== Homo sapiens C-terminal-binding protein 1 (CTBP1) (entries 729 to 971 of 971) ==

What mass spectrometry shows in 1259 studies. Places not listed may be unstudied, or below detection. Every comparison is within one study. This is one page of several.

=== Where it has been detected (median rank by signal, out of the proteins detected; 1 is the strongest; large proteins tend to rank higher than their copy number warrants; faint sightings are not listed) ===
intermediate monocytes: no. 2300 of 4100 (1 study)
urothelial cells: no. 3100 of 7500 (1 study)
HFFF-TERT fibroblasts: no. 3000 of 6900 (2 studies, 2900 to 3100)
KBM-7 cells: no. 3200 of 7500 (1 study)
podocytes: no. 2000 of 2900 (1 study)
NALM-6 cells: no. 3300 of 8100 (1 study)
OCI cells: no. 2000 of 2900 (1 study)
kidney tubulointerstitium: no. 3100 of 6800 (1 study)
HFFF-TERT fibroblasts (Homo sapiens with Vaccinia virus): no. 3100 of 6900 (2 studies, 3000 to 3200)
SNU-C5 cells: no. 3300 of 8000 (1 study)
right atrial appendage: no. 2400 of 3900 (1 study)
sperm: no. 3100 of 6800 (2 studies, 2700 to 3500)
carotid atherosclerotic plaque: no. 2500 of 4400 (1 study)
aortic smooth muscle cells: no. 2700 of 5300 (1 study)
H226 cells: no. 2100 of 3100 (1 study)
HFFF-TERT fibroblasts (Homo sapiens with Human betaherpesvirus 5): no. 3200 of 7000 (2 studies, 2600 to 3800)
HaCaT cells (Homo sapiens with Human alphaherpesvirus 1): no. 2900 of 5800 (1 study)
testis: no. 2900 of 5700 (1 study)
A549 cells (Homo sapiens with Severe acute respiratory syndrome coronavirus 2): no. 2700 of 4500 (3 studies, 2200 to 2800)
MCF7 and T47D cells: no. 3400 of 7400 (1 study)
OVCAR-8 cells: no. 3200 of 6300 (2 studies, 2300 to 4000)
NLF cells: no. 2400 of 3600 (1 study)
limbal epithelial stem cells: no. 2600 of 4100 (1 study)
MRC-5 cells (Homo sapiens with Simian adenovirus Y25 with Severe acute respiratory syndrome coronavirus 2): no. 3100 of 5900 (1 study)
A1847 cells: no. 2700 of 4400 (1 study)
A-498 cells: no. 3000 of 5300 (2 studies, 1800 to 4100)
CHME3 cells: no. 2500 of 3800 (1 study)
bladder cancer cell lines: no. 2900 of 4900 (1 study)
PEO1 cells: no. 3300 of 6300 (1 study)
OKF6/TERT1 cells: no. 2600 of 4100 (1 study)
skeletal muscle myotubes: no. 2500 of 3600 (1 study)
cervical squamous cell carcinoma cells: no. 3300 of 6300 (1 study)
SK-MEL-239 cells: no. 2900 of 4700 (1 study)
KM12L4a cells: no. 3200 of 5600 (1 study)
SK-BR-3 cells: no. 3200 of 5700 (2 studies, 2600 to 3700)
HMC3 cells: no. 3800 of 8100 (2 studies, 2900 to 4700)
SiHa cells (Homo sapiens with Human papillomavirus type 16): no. 2700 of 3900 (1 study)
HCCLM3 cells: no. 3500 of 5800 (1 study)
1BR3-hTERT cells: no. 4000 of 7400 (1 study)
pleura: no. 3600 of 5500 (1 study)
MDA-MB-231-LM2 cells: no. 3600 of 5600 (1 study)
A549-hACE2 cells: no. 4000 of 6700 (1 study)
A549-hACE2 cells (Homo sapiens with Severe acute respiratory syndrome coronavirus 2): no. 4000 of 6700 (1 study)
ovarian clear cell carcinoma cells: no. 3900 of 6100 (1 study)
A549 cells (Homo sapiens with Simian adenovirus Y25 with Severe acute respiratory syndrome coronavirus 2): no. 4000 of 6400 (1 study)
mammary xenograft tumor (Homo sapiens with Mus musculus): no. 5100 of 8100 (1 study)
fibroblasts (Homo sapiens with Murine respirovirus): no. 4800 of 7300 (1 study)

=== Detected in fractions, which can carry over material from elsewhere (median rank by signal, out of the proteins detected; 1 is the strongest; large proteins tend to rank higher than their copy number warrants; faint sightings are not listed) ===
BEL-1 cells, cell surface: no. 120 of 2300 (1 study)
RS4;11 cells, cell surface: no. 180 of 2600 (1 study)
IMR-90 cells, insoluble fraction: no. 310 of 7300 (1 study)
HEK293F cells, nucleus: no. 290 of 5100 (1 study)
SUP-B15 cells, cell surface: no. 200 of 2300 (1 study)
EBV B lymphoblastoid cells, cell surface: no. 240 of 2700 (1 study)
KOPN-8 cells, cell surface: no. 230 of 2100 (1 study)
IMR-90 cells, soluble fraction: no. 420 of 7100 (1 study)
fetal cortex cerebroids, soluble ECM fraction: no. 320 of 2800 (1 study)
BV-173 cells, cell surface: no. 340 of 2500 (1 study)
T128 cells, cell surface: no. 520 of 2800 (1 study)
fetal cortex cerebroids, insoluble extracellular matrix fraction: no. 500 of 2500 (1 study)
TOM-1 cells, cell surface: no. 500 of 2300 (1 study)
REH cells, cell surface: no. 500 of 2300 (1 study)
iPSC-derived cortical neurons, insoluble fraction: no. 600 of 3200 (1 study)
cerebral cortex, synaptoneurosomes: no. 790 of 5400 (1 study)
16HBE14o- cells, microvesicles: no. 670 of 3800 (1 study)
HEK293 cells, chromatin: no. 750 of 4500 (1 study)
Jurkat cells, extracellular vesicles: no. 860 of 4600 (1 study)
AMO-1 cells, cell surface: no. 660 of 2600 (1 study)
fetal cortex cerebroids, cellular CHAPS-soluble fraction: no. 670 of 2700 (1 study)
SU-DHL-5 cells, chromatin: no. 760 of 3400 (1 study)
KE-37 cells, centrosomes: no. 710 of 3000 (1 study)
KBM-7 cells, chromatin: no. 750 of 3200 (1 study)
naive pluripotent stem cells, chromatin: no. 990 of 5600 (1 study)
U2OS cells, microtubule-enriched residue: no. 710 of 2800 (1 study)
PC-3 cells, extracellular vesicles: no. 800 of 3600 (1 study)
HEK293 cells, nucleoplasm: no. 820 of 3700 (2 studies, 710 to 930)
LNCaP cells, extracellular vesicles: no. 840 of 3800 (1 study)
engineered vascular tissue, ECM-enriched extract (guanidine): no. 1200 of 7800 (1 study)
SEM cells, cell surface: no. 670 of 2400 (1 study)
white matter, extracellular vesicles: no. 840 of 3500 (1 study)
P493-6 cells, membranes: no. 750 of 2700 (1 study)
cerebral cortex, microvessels: no. 1200 of 6100 (1 study)
MDA-MB-231 cells, cytosol: no. 980 of 4200 (1 study)
HEK293 cells, Sarkosyl-soluble fraction: no. 890 of 3300 (1 study)
HEK293 cells, cytosol: no. 920 of 3500 (1 study)
K562 cells, NP-40-soluble fraction: no. 1200 of 5400 (1 study)
angular gyrus, sarkosyl-insoluble fraction: no. 1400 of 7500 (1 study)
angular gyrus, Sarkosyl-soluble fraction: no. 1000 of 4000 (1 study)
HCT116 cells, cytoplasm: no. 920 of 3200 (1 study)
kidney organoids, cellular fraction: no. 1100 of 4100 (1 study)
engineered vascular tissue, soluble extract: no. 1500 of 8100 (1 study)
neuroblastoma xenograft, plasma membrane: no. 1100 of 4400 (1 study)
RPMI 8226 cells, cell surface: no. 990 of 3400 (1 study)
MDA-MB-231 cells, membranes: no. 1200 of 4300 (1 study)
foreskin fibroblasts, nucleus: no. 1300 of 4500 (1 study)
HEK293T cells, microsomes: no. 1500 of 5600 (1 study)
HCT116 cells, nucleus: no. 1400 of 4700 (1 study)
HEK293F cells, cytoplasm: no. 1600 of 5700 (1 study)
fibroblasts, nucleus: no. 1800 of 6600 (1 study)
fibroblasts, nucleus (Homo sapiens with Murine respirovirus): no. 2000 of 6600 (1 study)

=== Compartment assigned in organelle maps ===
nucleus: NCI-H1568 cells, NCI-H1975 cells, NCI-H2009 cells, MRC-5 cells, HEK293 cells, SGBS preadipocytes
nucleosol: HCC827 cells, MCF7 cells, NCI-H322 cells

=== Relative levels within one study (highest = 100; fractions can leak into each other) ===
SUM185PE cells 100, HCC2157 cells 48, MDA-MB-231 cells 46, BT-549 cells 45, down to HCC1937 cells 33
cortical neurons 100, neural progenitor cells 62, induced pluripotent stem cells 18
BEL-1 cells cell surface 100, RS4;11 cells cell surface 64, SUP-B15 cells cell surface 53, EBV B lymphoblastoid cells cell surface 41, down to BV-173 cells cell surface 13
KG-1a cells 100, NB4 cells 84, SKM-1 cells 73, ME-1 cells 68, down to PLB-985 cells 35
SK-MEL-1 cells 100, A375 cells 91, RPMI-7951 cells 75, SH-4 cells 56, down to SK-MEL-3 cells 30
SU.86.86 cells 100, TT cells 81, KYSE-270 cells 44, COR-L24 cells 32
cerebral cortex 100, lateral ganglionic eminence 56, cerebellar cortex 55, subplate 54, down to dorsal subventricular zone 45
Hep3B cells 100, Huh7 cells 73, HepG2 cells 69, HLF cells 67, down to SNU-387 cells 40
MCF7 cells 100, Jurkat cells 97, NCI-H1975 cells 66, K562 cells 63, down to NCI-H2030 cells 41
HPAC cells 100, MIA PaCa-2 cells 70, SW1990 cells 64, Panc 10.05 cells 60, down to AsPC-1 cells 43
Hep3B cells 100, Huh7 cells 73, HepG2 cells 69, HLF cells 67, down to PH5CM-LTb1 cells 38
CaOV3 cells 100, KURAMOCHI cells 78, A2780 cells 60, NIH:OVCAR-3 cells 52, down to JHOC-5 cells 24
fractions of neural stem cells: nucleus 100, whole 44, cytosol 29
fractions of HEK293T cells: whole 100, microsomes 69, REEP5-positive ER membrane vesicles 22
fractions of HEK293T cells: whole 100, microsomes 55, SEC61b-positive ER membrane vesicles 21
fractions of MDA-MB-231 cells: small extracellular vesicles 100, blebbisomes 52, large extracellular vesicles 49, motile vesicles 47

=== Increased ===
22Rv1 prostate cancer cells vs benign RWPE-1 cells, both in MEM — human 22Rv1 prostate cancer cells vs human RWPE-1 benign prostate epithelial cells — 2.5× (n=3)
TWS119 (7 µmol/L) vs DMSO — chronically stimulated human primary CD8+ T cells expanded in culture — 1.5× (n=3)
neurons vs neural progenitor cells — cortical neurons differentiated from human induced pluripotent stem cells vs neural progenitor cells differentiated from human induced pluripotent stem cells — 1.5× (n=6)
cortical organoids (IDMA medium) vs undifferentiated iPSCs — 10-week cortical organoids differentiated from human induced pluripotent stem cells vs human induced pluripotent stem cells (UCLiOO017-A-1 line) — 5× (n=3)
cortical organoids (BrainPhys medium) vs undifferentiated iPSCs — 10-week cortical organoids differentiated from human induced pluripotent stem cells vs human induced pluripotent stem cells (UCLiOO017-A-1 line) — 3.8× (n=3)
MRPS31 knockout vs wild type — human HEK293 cells — 1.5× (n=4)
day 4 vs day 0 of neuronal differentiation — H9 human embryonic stem cells differentiating into induced neurons by NGN2 induction — 1.6× (n=2)
day 6 vs day 0 of neuronal differentiation — H9 human embryonic stem cells differentiating into induced neurons by NGN2 induction — 1.9× (n=2)
day 8 vs day 0 of neuronal differentiation — H9 human embryonic stem cells differentiating into induced neurons by NGN2 induction — 2.8× (n=2)
day 10 vs day 0 of neuronal differentiation — H9 human embryonic stem cells differentiating into induced neurons by NGN2 induction — 3× (n=2); this study has 2 more such comparisons
9 days of differentiation vs undifferentiated iPSCs — human iPSC-derived NGN2-induced glial-free excitatory neurons (igNeurons) differentiated from iPSCs — 2.6× (n=3)
day 40 neurons vs undifferentiated iPSCs — human iPSC-derived NGN2-induced glial-free excitatory neurons (igNeurons) differentiated from iPSCs — 2.5× (n=3)
day 7 of neuronal induction vs undifferentiated iPSCs — human iPSC-derived cells carrying doxycycline-inducible NGN2, cultured feeder-free — 3× (n=3)
day 14 of neuronal induction vs undifferentiated iPSCs — human iPSC-derived cells carrying doxycycline-inducible NGN2, cultured feeder-free — 3.4× (n=3)
day 17 of differentiation vs day 0 — human induced pluripotent stem cells differentiated into keratinocytes in culture — 1.5× (n=5)
day 7 of neuronal differentiation vs undifferentiated iPSCs — human KOLF2.1J iPSCs differentiated into neurons in culture — 2.1× (n=5)
day 10 of neuronal differentiation vs undifferentiated iPSCs — human KOLF2.1J iPSCs differentiated into neurons in culture — 3.3× (n=5)
day 14 of neuronal differentiation vs undifferentiated iPSCs — human KOLF2.1J iPSCs differentiated into neurons in culture — 3.7× (n=5)
day 21 of neuronal differentiation vs undifferentiated iPSCs — human KOLF2.1J iPSCs differentiated into neurons in culture — 2.4× (n=5)
day 28 of neuronal differentiation vs undifferentiated iPSCs — human KOLF2.1J iPSCs differentiated into neurons in culture — 2.4× (n=5)
day 5 vs day 0 of doxycycline-induced NGN3 differentiation — human NGN3-inducible iPSC-derived neurons (NGN3m line) differentiated in culture — 1.9× (n=3)
day 5 vs day 3 of doxycycline-induced NGN3 differentiation — human NGN3-inducible iPSC-derived neurons (NGN3m line) differentiated in culture — 3.2× (n=3)
chronic BRAF-inhibitor resistant vs parental, both DMSO-treated — human K029A melanoma cells — 2× (n=3)
PMA vs untreated, in SNORD127-inactivated cells — human K562 cells with SNORD127 gene inactivated — 1.6× (n=3)
differentiation day 3 (72 h) vs proliferating myoblasts (day -1) — immortalized human KM155C25 skeletal muscle satellite cells — 1.3× (n=3)
differentiation day 4 (96 h) vs proliferating myoblasts (day -1) — immortalized human KM155C25 skeletal muscle satellite cells — 1.4× (n=3)
LNCaP prostate cancer cells vs benign RWPE-1 cells, both in MEM — human LNCaP prostate cancer cells vs human RWPE-1 benign prostate epithelial cells — 3.2× (n=3)
day 15 of differentiation vs day 0, wild type — human LUHMES cells differentiated towards neurons in culture — 1.9× (n=3)
long-term estrogen-deprived (LTED) vs parental, both serum-starved and unstimulated — human MCF7 breast cancer cells — 1.7× (n=3)
long-term estrogen-deprived (LTED) cells in their own estrogen-free medium vs parental cells in normal medium — human MCF7 breast cancer cells — 1.9× (n=3)
long-term estrogen deprivation vs parental regular medium — human MCF7 breast cancer cells — 2× (n=3)
100 nM crenolanib vs DMSO control — human MOLM-14 acute myeloid leukemia cells — 1.3× (n=3)
100 nM crenolanib vs DMSO control — extracellular vesicles secreted by human MOLM-14 acute myeloid leukemia cells — 1.6× (n=3)
10 nM crenolanib plus 50 nM HPI-1 vs DMSO control — extracellular vesicles secreted by human MOLM-14 acute myeloid leukemia cells — 1.4× (n=3)
differentiation time point 10 vs time point 1 — human iPSC-derived patterned motor neurons — 3.1× (n=2)
neural progenitor cells vs pluripotent stem cells — neural progenitor cells differentiated from human induced pluripotent stem cells vs human induced pluripotent stem cells — 3.4× (n=6)
day 21 neural stem cells vs day 0 iPSCs — 3D neural stem cell spheroids derived from human SBAD2 iPSCs by neural induction vs human SBAD2 induced pluripotent stem cells — 3.9× (n=5)
acinar cell carcinoma vs normal — formalin-fixed paraffin-embedded pancreas tissue from people — 1.6× (n=9)
pancreatoblastoma vs normal — formalin-fixed paraffin-embedded pancreas tissue from people — 1.6× (n=9)
day 18 vs day 0 of neuronal induction, 3D culture — human ReNcell neural stem cells differentiated into neurons — 1.4× (n=2)
differentiated vs undifferentiated, wild type — human SH-SY5Y neuroblastoma cells — 1.7× (n=3)
periprosthetic joint infection vs non-infectious arthroplasty failure — sonicate fluid from arthroplasty components removed at revision surgery from people — 1.5× (n=24)
4 days vs 0 min of differentiation — human pluripotent stem cells differentiating into cerebral organoids — 1.6× (n=4)
8 days vs 0 min of differentiation — human pluripotent stem cells differentiating into cerebral organoids — 1.8× (n=4)
SW620 vs SW480 cells — human SW620 colorectal adenocarcinoma cells vs human SW480 colorectal adenocarcinoma cells — 1.3× (n=3)
early-onset Alzheimer's disease vs age-matched cognitively unimpaired younger controls — post-mortem middle temporal lobe grey matter from human donors — 1.5× (n=11)
TA shRNA knockdown vs wild type (10 days) — human WaGa Merkel cell carcinoma cells — 1.5× (n=3)

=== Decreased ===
EBV infection (2 days) vs uninfected — primary B cells isolated from human peripheral blood and cultured — 1.3× (n=3)
EBV infection (4 days) vs uninfected — primary B cells isolated from human peripheral blood and cultured — 1.7× (n=3)
EBV infection (7 days) vs uninfected — primary B cells isolated from human peripheral blood and cultured — 1.6× (n=3)
EBV infection (14 days) vs uninfected — primary B cells isolated from human peripheral blood and cultured — 1.5× (n=3)
EBV infection (28 days) vs uninfected — primary B cells isolated from human peripheral blood and cultured — 1.6× (n=3)
adipogenic differentiation (14 days) vs undifferentiated — human bone marrow-derived mesenchymal stromal cells expanded in culture — 1.5× (n=5)
doxycycline-induced EWSR1-ERG knockdown vs untreated — human CHLA-25 Ewing sarcoma cells with doxycycline-inducible EWSR1-ERG shRNA — 1.6× (n=3)
96 h after BCR stimulation vs before stimulation — primary chronic lymphocytic leukemia B cells from peripheral blood of patients, cultured ex vivo — 1.5× (n=6)
3D bioreactor vs 2D plate culture, exomeres — conditioned medium of human DiFi colorectal cancer cells — quantified only in Exomere 2D (n=3)
3D bioreactor vs 2D plate culture, supermeres — conditioned medium of human DiFi colorectal cancer cells — quantified only in Supermere 2D (n=3)
iPSC 201B7 vs parental dermal fibroblasts — human induced pluripotent stem cells 201B7 vs human dermal fibroblasts HDF1388 in culture — 1.7× (n=3)
passage 0 vs day 17 of differentiation — human induced pluripotent stem cells differentiated into keratinocytes in culture — 1.5× (n=5)
day 3 vs day 0 of doxycycline-induced NGN3 differentiation — human NGN3-inducible iPSC-derived neurons (NGN3m line) differentiated in culture — 1.6× (n=3)
day 17 of differentiation vs day 0 iPSCs — human Ff-I01 iPSCs differentiated into hepatocyte-like cells in 2D culture — 1.6× (n=2)
day 21 of differentiation vs day 0 iPSCs — human Ff-I01 iPSCs differentiated into hepatocyte-like cells in 2D culture — 1.7× (n=3)
apical-out suspension culture vs Matrigel culture, both in differentiation medium for 6 days — human jejunal enteroids derived from adult stem cells — 1.7× (n=4)
100 nM CG-428 (2 h) vs DMSO — human KM-12 colorectal cancer cells — 1.8× (n=3)
10 nM R1881 vs ethanol vehicle — human LNCaP cells grown in charcoal-stripped serum medium — 2.5× (n=3)
M1 macrophages vs monocytes — monocyte-derived myeloid cells from healthy human blood donors vs monocytes from healthy human blood donors — 2× (n=3)
M2 macrophages vs monocytes — monocyte-derived myeloid cells from healthy human blood donors vs monocytes from healthy human blood donors — 1.9× (n=3)
palbociclib (7 days) vs DMSO, in serum-containing medium — human MDA-MB-231 breast cancer cells — 1.3× (n=2)
CAF-induced MDSC vs immature dendritic cells — monocyte-derived myeloid cells from healthy human blood donors — 1.8× (n=3)
palbociclib alone (enlarged) vs palbociclib plus Torin1 for 6 days — human RPE1 cells arrested in G1 with palbociclib — 1.4× (n=3)
enlarged cells vs contact-inhibited cells, both in palbociclib for 6 days — human RPE1 cells arrested in G1 with palbociclib — 1.3× (n=3)
FLCN knockout vs FLCN wild-type — human RPTEC/TERT1 renal proximal tubular epithelial cells — 1.8× (n=3)
MZ1-resistant vs parental — human SUM159 breast cancer cells — 1.6× (n=4)
oxaliplatin vs untreated, both with OGT knockdown — human SW620 colorectal cancer cells — 8.3× (n=3)
chronic vs acute stimulation at day 8 — in vitro stimulated primary human T cells — 2× (n=3)
TNF plus cycloheximide (24 h) vs before treatment — culture supernatant of human THP-1 cells — 2× (n=4)
TBXT-inhibiting DARPin D4 vs control DARPin E3_5, both with non-targeting sgRNA — human UM-Chor1 chordoma cells expressing Cas9 — 1.5× (n=3)
aging vs control — human WI-38 fibroblast cells — 1.8×

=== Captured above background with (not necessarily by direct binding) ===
ARNTL pull-down vs IgG, enzalutamide-resistant 42D cells — RIME pull-downs from human 42D enzalutamide-resistant prostate cancer cells — 2.4× (n=4)
TCL1A antibody pull-down vs IgG isotype control — immunoprecipitates from human chronic lymphocytic leukemia cells vs immunoprecipitates from human B-cell lysates — quantified only in CLL TCL1A IP (n=3)
EZH1 pull-down vs IgG control, cycling cells — anti-EZH1 pull-downs from human fibroblasts vs anti-IgG pull-downs from human fibroblasts — 12× (n=3)
EZH1 pull-down vs IgG control, quiescent cells — anti-EZH1 pull-downs from human fibroblasts vs anti-IgG pull-downs from human fibroblasts — 2.6× (n=3)
RING1B pull-down vs IgG control, cycling cells — anti-RING1B pull-downs from human fibroblasts vs anti-IgG pull-downs from human fibroblasts — 2.2× (n=3)
RING1B pull-down vs IgG control, quiescent cells — anti-RING1B pull-downs from human fibroblasts vs anti-IgG pull-downs from human fibroblasts — 2.3× (n=3)
HDAC1-FLAG pull-down vs control pull-down — anti-FLAG pull-downs from human HAP1 cells — 64× (n=3)
SRBD1-HA pull-down vs parental cells without HA tag — anti-HA pull-downs from formaldehyde-crosslinked human HAP1 cells — 2.2× (n=4)
RBM42-APEX2 pull-down vs parental control without APEX2, both etoposide-treated — streptavidin pull-downs of biotinylated nuclear proteins from human HCT116 cells — 2.2× (n=3)
Ap3A photoaffinity probe vs control compound con-1 — streptavidin pull-downs from human HEK293T cell lysate — quantified only in Ap3A probe (n=3)
ZBTB11-GFP pull-down vs GFP alone — anti-GFP chromatin pull-downs from human HEK293T cells with doxycycline-induced GFP-tagged protein — quantified only in ZBTB11-GFP (n=2)
ZBTB7A-GFP pull-down vs GFP alone — anti-GFP chromatin pull-downs from human HEK293T cells with doxycycline-induced GFP-tagged protein — quantified only in ZBTB7A-GFP (n=2)
HA-NS1 (F103/M106, G184) pull-down vs untransfected control — anti-HA pull-downs from human HEK293T cells — 8× (n=4)
AIFM1-HA pull-down vs mock — anti-HA pull-downs from human HEK293T AIFM1 knockout cells — 2.2× (n=4)
3xFlag-CtBP1 pull-down vs 3xFlag vector alone — anti-FLAG pull-downs from human HTB17 glioblastoma cells expressing 3xFlag constructs — quantified only in CtBP1 WT (n=2)
3xFlag-CtBP1 R342W pull-down vs 3xFlag vector alone — anti-FLAG pull-downs from human HTB17 glioblastoma cells expressing 3xFlag constructs — quantified only in CtBP1 R342W (n=2)
GFP-LSD1 pull-down vs control pull-down — anti-GFP pull-downs from nuclear extracts of human K562 cells — 1900× (n=3)
ERα pull-down vs IgG, both dTRIM24-treated — RIME pull-downs from human MCF-7 cells — quantified only in ER dTRIM24 (n=4)
anti-ER pull-down vs rabbit IgG, both DMSO-treated — RIME pull-downs from human MCF7 cells — 8.4× (n=4)
anti-ER pull-down vs rabbit IgG, both Nutlin-treated — RIME pull-downs from human MCF7 cells — 4.8× (n=4)
EVI1 IP vs IgG IP, in 4x PLASS control cells — anti-EVI1 immunoprecipitates from nuclear lysates of human MUTZ3 cells vs IgG control immunoprecipitates from nuclear lysates of human MUTZ3 cells — quantified only in EVI1 IP PLASS (n=3)
EVI1 IP vs IgG IP, in 4x PLDLS cells — anti-EVI1 immunoprecipitates from nuclear lysates of human MUTZ3 cells vs IgG control immunoprecipitates from nuclear lysates of human MUTZ3 cells — quantified only in EVI1 IP PLDLS (n=3)
GFP-FAM134B pull-down vs GFP alone — anti-GFP pull-downs from human U2OS cells — quantified only in FAM134B DMSO (n=3)
SUMO2/3 pull-down vs IgG control pull-down, vehicle-treated — RIME chromatin pull-downs from human VCaP cells — 18× (n=3)

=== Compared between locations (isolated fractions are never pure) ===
nucleus vs cytosol, resting cells — Homo sapiens CD4+ T cells — 1.8× lower (n=3)
membrane/organelle fraction vs cytosol, resting cells — Homo sapiens CD4+ T cells — 1.5× lower (n=3)
nucleus vs cytoplasm in mock-infected cells — Homo sapiens cultured cells — 4.8× higher (n=4)
exomeres vs extracellular vesicle pellet, 3D culture — conditioned medium of human DiFi colorectal cancer cells — quantified only in EV pellet 3D (n=3)
supermeres vs extracellular vesicle pellet, 3D culture — conditioned medium of human DiFi colorectal cancer cells — quantified only in EV pellet 3D (n=3)
dorsal subventricular zone vs cerebral cortex — formalin-fixed paraffin-embedded mid-gestation human fetal brain tissue (14-16 gestational weeks) — 2.1× lower (n=6)
fibroblasts vs embryonic stem cells — Homo sapiens — 2.2× higher (n=3)
nuclear vs cytoplasmic fraction, mock-infected — Homo sapiens foreskin fibroblasts — 2.1× higher (n=3)
tumor cell regions vs cancer-associated fibroblast regions — Homo sapiens — 1.8× higher (n=3)
nuclear fraction vs cytoplasmic fraction — Homo sapiens HEK293F cells — 8.1× higher (n=4)
microsomes vs cell lysate — human HEK293T cells expressing cleavable epitope-tagged REEP5 — 1.5× lower (n=3)
microsomes vs cell lysate — human HEK293T cells expressing cleavable epitope-tagged SEC61b — 1.8× lower (n=3)
neurites vs somata, wild-type ZNF804A — Homo sapiens iPSC-derived cortical neurons — 2× lower (n=5)
KURAMOCHI vs OVSAHO cells — Homo sapiens — 1.7× higher (n=6)
CD44-negative GLAST-negative oligodendrocyte-like cells vs CD44-positive GLAST-positive astrocyte-like cells — sorted cells of the IDH1-mutant astrocytoma-derived line LGG275 after growth factor withdrawal — 1.6× higher (n=3)
MoVes vs small EVs — extracellular vesicles from human MDA-MB-231 breast cancer cells — 2.1× lower (n=3)
nucleus vs whole cell input — human neural stem cells — 2.2× higher (n=4)
nucleus vs cytosol — human neural stem cells — 2.9× higher (n=4)
hSYN1::dTomato+ neurons vs SOX2::EGFP+ progenitors at day 40 — Homo sapiens — 1.6× higher (n=3)
islets vs exocrine tissue, non-pregnant — Homo sapiens — 1.5× higher (n=6)
RKO cells vs iPSCs — Homo sapiens — 1.5× lower (n=3)
spinal cord vs cerebral cortex — formalin-fixed paraffin-embedded mid-gestation human fetal brain tissue (14-16 gestational weeks) — 2.1× lower (n=6)
whole adipose tissue vs stromal vascular fraction — Homo sapiens — 1.6× lower (n=7)
white matter vs cortex in control brain — laser-microdissected formalin-fixed post-mortem human brain tissue — 3× lower (n=3)